Klebsiella pneumoniae arnA, Bifunctional polymyxin resistance protein ArnA

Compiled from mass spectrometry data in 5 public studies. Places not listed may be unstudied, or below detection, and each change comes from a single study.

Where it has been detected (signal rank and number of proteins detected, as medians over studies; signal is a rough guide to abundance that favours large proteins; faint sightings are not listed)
cultured cells [no. 530 of 1700 (5 studies, 94 to 960)]

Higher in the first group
PaDBS1R1 (5.8 µmol/L) vs untreated, in sensitive strain, in PaDBS1R1-sensitive Klebsiella pneumoniae grown in LB medium: 1.8-fold (n=3)
resistant vs sensitive strain, both grown with 5.8 µmol/L PaDBS1R1, in PaDBS1R1-resistant Klebsiella pneumoniae grown in LB medium vs PaDBS1R1-sensitive Klebsiella pneumoniae grown in LB medium: 4.1-fold (n=3)